**LOC100279549 UDP-glucose 6-dehydrogenase, Zea mays**

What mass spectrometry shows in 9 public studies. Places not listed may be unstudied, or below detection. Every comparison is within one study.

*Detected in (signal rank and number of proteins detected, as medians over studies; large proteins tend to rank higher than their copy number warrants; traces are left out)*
• root (Zea mays with Herbaspirillum seropedicae)	no. 49 of 1000 (1 study)
• root	no. 150 of 1000 (5 studies, 44 to 740)
• callus	no. 460 of 1400 (1 study)
• leaf	no. 710 of 1500 (3 studies, 470 to 880)
• embryo	no. 880 of 1700 (1 study)

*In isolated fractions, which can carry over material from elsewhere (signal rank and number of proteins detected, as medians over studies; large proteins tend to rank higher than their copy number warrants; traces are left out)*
• leaf, depleted of abundant proteins	no. 130 of 2100 (1 study)

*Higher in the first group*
• callus induced from immature embryo (one month) vs immature embryo — callus induced in culture from immature zygotic embryos of maize Tuxpeño VS-535 vs immature zygotic embryos of maize Tuxpeño VS-535 — 2.6x (n=3)
• mature embryo vs immature embryo — mature zygotic embryos of maize Tuxpeño VS-535 vs immature zygotic embryos of maize Tuxpeño VS-535 — 1.8x (n=3)
• PEG osmotic stress vs control in sensitive line — leaves of popcorn maize seedlings of the osmotic-sensitive inbred line 1877-3 — 2.3x (n=3)